## LOC100816177 – Glycosyltransferase N-terminal domain-containing protein in Glycine max

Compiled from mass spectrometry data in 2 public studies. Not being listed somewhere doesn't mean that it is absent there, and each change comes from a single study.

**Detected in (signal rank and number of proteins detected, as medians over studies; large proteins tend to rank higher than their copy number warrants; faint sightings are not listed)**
leaf	no. 2300 of 7200 (1 study)
root	no. 3500 of 5500 (1 study)

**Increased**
flooding (2 days) vs non-flooded, in mutant line — roots including hypocotyl of 4-day-old soybean seedlings, flooding-tolerant mutant line — 2× (n=3)